IGSF3 Immunoglobulin superfamily member 3 in Bos taurus [F1MJ00]

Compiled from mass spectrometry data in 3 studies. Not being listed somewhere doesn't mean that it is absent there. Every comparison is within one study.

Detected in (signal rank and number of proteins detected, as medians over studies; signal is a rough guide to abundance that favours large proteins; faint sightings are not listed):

- embryo: #800 of 1700 (1 study)
- 4-6 cell embryo: #910 of 1600 (1 study)
- cumulus cells: #1200 of 2100 (1 study)
- blastocyst: #1200 of 2000 (1 study)